LIG1 DNA ligase in Sus scrofa

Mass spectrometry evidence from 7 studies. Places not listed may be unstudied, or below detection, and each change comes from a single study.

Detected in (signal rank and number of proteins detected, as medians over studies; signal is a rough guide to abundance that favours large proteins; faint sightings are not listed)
granulosa cells — #1500 of 3700 (2 studies, 1300 to 1700)
ileum — #1600 of 3300 (1 study)
pancreatic ductal organoids — #2700 of 8300 (1 study)
pancreas — #2400 of 6000 (1 study)
anterior pituitary cells — #2500 of 6400 (1 study)
liver — #3800 of 5600 (1 study)